**PARD3 (Par-3 family cell polarity regulator) in Bos taurus**

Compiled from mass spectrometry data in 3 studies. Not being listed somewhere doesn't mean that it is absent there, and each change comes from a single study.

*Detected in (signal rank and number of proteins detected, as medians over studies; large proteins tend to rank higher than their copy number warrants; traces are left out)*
• MDBK cells (Bos taurus with Caprine alphaherpesvirus 1) — no. 1700 of 3100 (1 study)
• MDBK cells — no. 1700 of 3100 (1 study)
• arcuate nucleus — no. 3000 of 4300 (1 study)
• testis — no. 3000 of 4400 (1 study)